**Mus musculus Psmb6 Proteasome subunit beta type-6 [Q60692] (entries 1 to 255 of 511)**

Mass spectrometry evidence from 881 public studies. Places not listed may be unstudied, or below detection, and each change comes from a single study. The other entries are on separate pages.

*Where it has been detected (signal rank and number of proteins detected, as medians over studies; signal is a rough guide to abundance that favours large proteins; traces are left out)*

- midbrain  rank 160 of 5100 (1 study)
- nucleus pulposus  rank 200 of 4300 (1 study)
- late 1-cell embryo  rank 220 of 5200 (2 studies, 200 to 250)
- late 2-cell embryo  rank 230 of 5200 (2 studies, 220 to 250)
- MII oocytes  rank 260 of 5200 (3 studies, 200 to 800)
- MEF cells  rank 270 of 5100 (1 study)
- sperm  rank 250 of 4200 (3 studies, 180 to 730)
- blood myeloid cells  rank 310 of 6000 (1 study)
- C2C12 cells  rank 320 of 6100 (2 studies, 280 to 360)
- Hepa 1-6 cells  rank 320 of 6100 (2 studies, 150 to 500)
- cardiac outflow tract  rank 330 of 6200 (1 study)
- gonadal adipose tissue  rank 340 of 6400 (1 study)
- embryonic cerebral cortex  rank 340 of 6200 (2 studies, 290 to 400)
- Pfa1 cells  rank 280 of 4100 (1 study)
- inhibitory forebrain neurons  rank 270 of 3800 (1 study)
- neuroblastoma tumor  rank 410 of 8200 (2 studies, 320 to 500)
- dorsal root ganglion  rank 410 of 7900 (3 studies, 390 to 2600)
- paw skin  rank 390 of 6900 (2 studies, 360 to 420)
- large intestine  rank 410 of 7300 (1 study)
- muscle stem cells  rank 390 of 5900 (2 studies, 150 to 620)
- pancreatic epithelial cells  rank 370 of 5400 (1 study)
- tenocytes  rank 410 of 6200 (1 study)
- cecal contents (microbial community with Mus musculus)  rank 220 of 1800 (1 study)
- round spermatids  rank 410 of 6100 (2 studies, 390 to 440)
- lung adenocarcinoma cells  rank 400 of 5500 (1 study)
- neocortex  rank 390 of 5100 (1 study)
- germinal vesicle oocytes  rank 340 of 3800 (2 studies, 300 to 380)
- blastocyst  rank 360 of 4200 (5 studies, 160 to 650)
- mIMCD-3 cells  rank 410 of 5100 (2 studies, 260 to 560)
- leukemia stem cells  rank 450 of 6100 (2 studies)
- posterior presomitic mesoderm  rank 500 of 7400 (1 study)
- small cell lung cancer cells  rank 450 of 5700 (1 study)
- anterior presomitic mesoderm  rank 520 of 7500 (1 study)
- cortical cultures  rank 400 of 4200 (1 study)
- blood progenitor cells  rank 560 of 8300 (1 study)
- somites  rank 540 of 7500 (1 study)
- cancer-associated fibroblasts  rank 470 of 5500 (1 study)
- BV-2 cells  rank 490 of 6000 (5 studies, 390 to 3900)
- morula  rank 310 of 2400 (4 studies, 210 to 380)
- thymus  rank 580 of 7800 (3 studies, 410 to 890)
- pancreatic cancer cells  rank 550 of 7100 (1 study)
- head  rank 500 of 5800 (1 study)
- testis  rank 480 of 5200 (9 studies, middle half 350 to 500)
- GT1-7 cells  rank 410 of 3700 (1 study)
- tear fluid  rank 240 of 1300 (2 studies, 170 to 310)
- thoracic aorta  rank 600 of 7900 (1 study)
- IMG microglial cells  rank 600 of 7700 (2 studies, 510 to 680)
- cortical cultures (Mus musculus with Human alphaherpesvirus 1)  rank 440 of 4100 (1 study)
- pancreatic beta cells  rank 360 of 2700 (2 studies, 240 to 480)
- iKras PDAC cells  rank 490 of 5100 (1 study)
- C2C12 myotubes  rank 420 of 3700 (4 studies, 260 to 620)
- granulosa cells  rank 390 of 3200 (1 study)
- BMA3.1A7 cells  rank 530 of 5500 (1 study)
- cortico-hippocampal neurons  rank 440 of 3800 (1 study)
- primary neurons  rank 500 of 5000 (2 studies, 480 to 530)
- subcutaneous adipose tissue  rank 560 of 6200 (2 studies, 300 to 820)
- peripheral nerve  rank 390 of 2900 (1 study)
- subcutaneous white adipose tissue  rank 560 of 6100 (3 studies, 520 to 1100)
- ovary  rank 620 of 6900 (2 studies, 480 to 760)
- visceral adipose tissue  rank 590 of 6300 (2 studies, 240 to 940)
- AML12 cells  rank 480 of 4100 (3 studies, 280 to 560)
- cortical neurons (Mus musculus with West Nile virus)  rank 520 of 4800 (1 study)
- Neuro-2a cells  rank 540 of 5200 (4 studies, 360 to 710)
- embryonic fibroblasts  rank 520 of 4800 (26 studies, middle half 370 to 680)
- brain interstitial fluid  rank 170 of 510 (1 study)
- epididymal white adipose tissue  rank 560 of 5300 (4 studies, 420 to 1200)
- cultured microglia  rank 660 of 7000 (1 study)
- sciatic nerve  rank 580 of 5500 (6 studies, 350 to 1800)
- LM3 cells  rank 600 of 5800 (1 study)
- embryo  rank 590 of 5400 (2 studies, 470 to 700)
- Hoxb8 progenitor cells  rank 550 of 4800 (1 study)
- C2C12 myoblasts  rank 330 of 1700 (1 study)
- immortalized bone marrow-derived macrophages  rank 530 of 4400 (5 studies, 370 to 1100)
- RIL-175 cells  rank 350 of 1900 (1 study)
- bone marrow-derived macrophages (Mus musculus with Mycobacterium avium)  rank 380 of 2100 (1 study)
- monocytic MDSCs  rank 350 of 1900 (1 study)
- MPC3 cells  rank 410 of 2500 (1 study)
- primary myoblasts  rank 580 of 5000 (2 studies, 560 to 610)
- spermatocytes  rank 700 of 7000 (1 study)
- gastruloids  rank 590 of 5000 (1 study)
- bEnd.3 cells  rank 610 of 5300 (2 studies, 360 to 860)
- calvarial osteoblasts  rank 590 of 4800 (1 study)
- spinal cord  rank 480 of 3300 (5 studies, 280 to 540)
- back skin  rank 520 of 3600 (1 study)
- J774A.1 cells  rank 660 of 5900 (1 study)
- microglia  rank 650 of 5600 (10 studies, middle half 570 to 780)
- cochlea  rank 320 of 1300 (1 study)
- kidney glomerulus  rank 840 of 8800 (1 study)
- stomach  rank 780 of 7700 (3 studies, 480 to 890)
- 4-cell embryo  rank 370 of 1700 (4 studies, 230 to 760)
- hippocampal neurons  rank 770 of 7300 (2 studies, 390 to 1100)
- oocytes  rank 480 of 2800 (6 studies, 220 to 880)
- cortical neurons  rank 640 of 4900 (9 studies, middle half 300 to 1400)
- 8-cell embryo  rank 400 of 1900 (4 studies, 230 to 660)
- pancreatic islets  rank 700 of 5700 (6 studies, 520 to 960)
- gonadal white adipocytes  rank 820 of 7600 (1 study)
- saliva  rank 490 of 2700 (1 study)
- cultured hippocampal neurons  rank 630 of 4400 (1 study)
- NIH-3T3 cells  rank 620 of 4300 (9 studies, middle half 590 to 760)
- dentate gyrus granule cell layer  rank 590 of 3700 (1 study)
- brainstem  rank 670 of 5000 (2 studies, 530 to 820)
- tail tendon  rank 460 of 2300 (1 study)
- cortex  rank 490 of 2500 (5 studies, 280 to 1000)
- retinal progenitor cells  rank 670 of 4700 (1 study)
- mammary tumor cells  rank 510 of 2800 (2 studies, 450 to 570)
- aorta  rank 580 of 3600 (5 studies, 530 to 1400)
- embryonic stem cells  rank 700 of 4900 (26 studies, middle half 440 to 1000)
- neural stem cells  rank 590 of 3600 (4 studies, 380 to 700)
- olfactory bulb  rank 600 of 3600 (3 studies, 520 to 1000)
- pancreas  rank 840 of 7000 (3 studies, 580 to 1000)
- kidney medullary cells  rank 650 of 4200 (1 study)
- activated B cells  rank 890 of 7800 (2 studies, 840 to 940)
- CD4+ T cells  rank 820 of 6600 (8 studies, middle half 690 to 1500)
- hepatocytes  rank 640 of 3900 (5 studies, 420 to 2000)
- neural progenitor cells  rank 490 of 2400 (3 studies, 240 to 660)
- bone marrow inflammatory monocytes  rank 830 of 6700 (1 study)
- lung tumor-derived cells  rank 440 of 1800 (1 study)
- immortalized macrophages  rank 610 of 3400 (2 studies, 270 to 950)
- ascites  rank 400 of 1500 (2 studies, 350 to 450)
- metaphase II oocytes  rank 430 of 1600 (1 study)
- reprogrammed hepatocytes  rank 660 of 3800 (1 study)
- jejunum  rank 720 of 4500 (4 studies, 130 to 870)
- forebrain excitatory neurons  rank 730 of 4700 (1 study)
- alveolar macrophages  rank 680 of 4000 (1 study)
- CT26 cells  rank 490 of 2100 (1 study)
- EpH4 cells  rank 460 of 1800 (1 study)
- lens fiber cells  rank 520 of 2300 (1 study)
- cecal submucosal edema  rank 490 of 2100 (1 study)
- prostate  rank 610 of 3100 (2 studies, 480 to 740)
- colon crypt stem cells  rank 440 of 1600 (1 study)
- hippocampal CA pyramidal cell layer  rank 680 of 3800 (1 study)
- RAW264.7 cells  rank 780 of 4900 (5 studies, 340 to 900)
- bone marrow-derived dendritic cells (Mus musculus with Murine coronavirus)  rank 570 of 2600 (1 study)
- kidney tubules  rank 880 of 6100 (2 studies, 710 to 1000)
- colon secretory progenitor cells  rank 380 of 1100 (1 study)
- rectus femoris muscle  rank 580 of 2700 (1 study)
- bone marrow-derived macrophages  rank 680 of 3600 (13 studies, middle half 460 to 860)
- bone marrow-derived dendritic cells  rank 610 of 2900 (2 studies, 610 to 620)
- blood serum  rank 320 of 790 (2 studies, 300 to 350)
- CD8+ T cells  rank 920 of 6500 (15 studies, middle half 680 to 1300)
- striatum  rank 780 of 4700 (11 studies, middle half 660 to 890)
- pre-B cells  rank 640 of 3000 (2 studies, 530 to 740)
- hypothalamus  rank 730 of 3900 (9 studies, middle half 680 to 910)
- bronchoalveolar lavage fluid  rank 380 of 1100 (3 studies, 79 to 1000)
- orthotopic ovarian tumor  rank 360 of 930 (1 study)
- RAW264.7 cells (Mus musculus with Streptococcus suis)  rank 620 of 2800 (1 study)
- peritoneal macrophages  rank 960 of 6800 (1 study)
- superior mesenteric artery  rank 580 of 2400 (1 study)
- activated CD4+ T cells  rank 800 of 4600 (2 studies, 680 to 910)
- seminal vesicle  rank 280 of 560 (1 study)
- left ventricle  rank 810 of 4700 (6 studies, 510 to 1100)
- right ventricle  rank 820 of 4800 (4 studies, 550 to 1100)
- blood plasma  rank 350 of 830 (9 studies, middle half 320 to 360)
- hippocampus  rank 780 of 4100 (47 studies, middle half 650 to 1100)
- frontal cortex  rank 800 of 4200 (3 studies, 580 to 2500)
- distal colon  rank 950 of 6000 (1 study)
- intestinal epithelial cells  rank 1100 of 7300 (1 study)
- bone marrow pro/pre-B cells  rank 800 of 4200 (1 study)
- liver  rank 840 of 4500 (93 studies, middle half 580 to 1100)
- primary hepatocytes  rank 880 of 4900 (2 studies, 820 to 930)
- retina  rank 700 of 3100 (15 studies, middle half 490 to 870)
- soleus muscle  rank 740 of 3500 (8 studies, middle half 610 to 850)
- colon absorptive progenitor cells  rank 510 of 1600 (1 study)
- cecum  rank 820 of 4200 (1 study)
- NCU10K cells  rank 760 of 3600 (1 study)
- adipose tissue  rank 1000 of 6500 (1 study)
- small intestine epithelium  rank 840 of 4200 (2 studies, 580 to 1100)
- E0771 cells  rank 990 of 6000 (1 study)
- colon tuft cells  rank 370 of 830 (1 study)
- left atrium  rank 940 of 5300 (2 studies, 910 to 980)
- spinal cord macrophages  rank 1200 of 8400 (1 study)
- proximal colon  rank 1000 of 5900 (1 study)
- cerebellum  rank 780 of 3600 (11 studies, middle half 540 to 880)
- 1-cell embryo  rank 590 of 2000 (2 studies, 400 to 780)
- Hoxb8-derived neutrophils  rank 820 of 3900 (1 study)
- pluripotent stem cells  rank 1100 of 7000 (1 study)
- skeletal muscle fibers  rank 570 of 1800 (1 study)
- forepaw  rank 780 of 3500 (1 study)
- Renca cells  rank 400 of 920 (1 study)
- Pfa1 embryonic fibroblasts  rank 580 of 1900 (1 study)
- Ba/F3 cells  rank 940 of 4900 (3 studies, 700 to 1100)
- MIN6 cells  rank 1000 of 5600 (2 studies, 470 to 1500)
- glomeruli  rank 1300 of 9700 (1 study)
- lineage-negative bone marrow cells  rank 850 of 4000 (1 study)
- MC3T3 cells  rank 300 of 480 (1 study)
- skeletal muscle  rank 780 of 3300 (13 studies, middle half 610 to 990)
- intestine  rank 1100 of 6000 (4 studies, 340 to 2100)
- hepatoma cells  rank 1300 of 8600 (1 study)
- kidney  rank 980 of 5100 (26 studies, middle half 780 to 1600)
- right atrium  rank 1000 of 5500 (2 studies, 980 to 1100)
- bone marrow  rank 710 of 2600 (5 studies, 370 to 1400)
- preosteoclasts  rank 1000 of 5600 (1 study)
- neural retina  rank 1100 of 6200 (2 studies, 740 to 1500)
- colon enterocytes  rank 540 of 1500 (1 study)
- brain  rank 940 of 4400 (45 studies, middle half 580 to 1500)
- skin  rank 730 of 2600 (4 studies, 410 to 1600)
- osteoclasts  rank 830 of 3400 (1 study)
- 3T3-L1 adipocytes  rank 780 of 3000 (1 study)
- MH22a cells  rank 1100 of 6300 (1 study)
- Th2 cells  rank 1200 of 7200 (2 studies, 1100 to 1400)
- forebrain  rank 980 of 4700 (2 studies, 780 to 1200)
- cortical projection neurons  rank 540 of 1400 (1 study)
- podocytes  rank 1100 of 5500 (2 studies, 860 to 1300)
- bone marrow neutrophils  rank 890 of 3700 (4 studies, 560 to 1600)
- peritoneal mast cells  rank 1000 of 4700 (1 study)
- brown adipose tissue  rank 900 of 3800 (12 studies, middle half 650 to 1000)
- cerebral cortex  rank 990 of 4400 (16 studies, middle half 630 to 1400)
- intestinal organoids  rank 1000 of 4600 (3 studies, 660 to 1000)
- fibroblasts  rank 1200 of 6400 (2 studies, 600 to 1800)
- 2-cell embryo  rank 640 of 1800 (2 studies, 430 to 860)
- colon  rank 870 of 3300 (12 studies, middle half 680 to 940)
- Hoxb8-FL cells  rank 770 of 2600 (1 study)
- extensor digitorum longus muscle  rank 880 of 3400 (2 studies, 780 to 980)
- cytotoxic T cells  rank 1200 of 6600 (5 studies, 950 to 1400)
- natural killer cells  rank 1000 of 4600 (2 studies, 850 to 1200)
- suprachiasmatic nucleus  rank 590 of 1500 (1 study)
- CLU177 cells  rank 980 of 4100 (1 study)
- NSC-34 cells  rank 1200 of 6300 (1 study)
- AML cells  rank 1100 of 5600 (1 study)
- lymph node fibroblastic reticular cells  rank 800 of 2800 (1 study)
- Paneth cells (Mus musculus with Salmonella enterica)  rank 1000 of 4600 (1 study)
- cornea  rank 490 of 1000 (2 studies, 480 to 500)
- activated splenocytes  rank 1100 of 5000 (1 study)
- N9 microglia  rank 1200 of 6300 (1 study)
- spleen  rank 1300 of 6300 (12 studies, middle half 870 to 1700)
- naive CD4+ T cells  rank 980 of 3800 (3 studies, 950 to 2000)
- lung  rank 1100 of 5000 (22 studies, middle half 770 to 1500)
- gastrocnemius muscle  rank 880 of 3100 (6 studies, 610 to 2000)
- calvaria  rank 1100 of 4600 (1 study)
- colonic mucus  rank 630 of 1500 (1 study)
- forearm bone  rank 1300 of 6400 (1 study)
- lung neutrophils  rank 1000 of 4000 (2 studies, 700 to 1400)
- marginal zone B cells  rank 1100 of 4900 (1 study)
- splenic marginal zone B cells  rank 1200 of 4900 (1 study)
- T-cell blasts  rank 1100 of 4100 (1 study)
- ileum  rank 990 of 3600 (2 studies, 730 to 1200)
- femur  rank 1000 of 3700 (2 studies, 520 to 1500)
- sublingual gland  rank 1000 of 3900 (1 study)
- spermatogonia  rank 1300 of 5900 (2 studies, 580 to 2000)
- bone marrow monocytes  rank 1100 of 4100 (1 study)
- B16-F10 cells  rank 1400 of 7400 (1 study)
- γδT17 cells  rank 1300 of 6100 (1 study)
- Y1 cells  rank 980 of 3400 (1 study)
- macrophages  rank 1300 of 5500 (2 studies, 1000 to 1500)
- Purkinje cells  rank 870 of 2600 (1 study)
- Paneth cells  rank 1200 of 4600 (1 study)
- splenic red pulp macrophages  rank 1400 of 6400 (1 study)
- heart  rank 1000 of 3600 (35 studies, middle half 650 to 1200)
- activated T cells  rank 820 of 2300 (1 study)
- motor cortex  rank 790 of 2100 (1 study)
- pulmonary artery smooth muscle cells  rank 820 of 2200 (1 study)
- hematopoietic progenitor cells  rank 1400 of 6600 (1 study)
- hippocampal graft (Homo sapiens with Mus musculus)  rank 1500 of 7600 (1 study)
- Hoxb8-derived macrophages  rank 1300 of 5100 (2 studies, 750 to 1800)
- pericytes  rank 1300 of 5000 (1 study)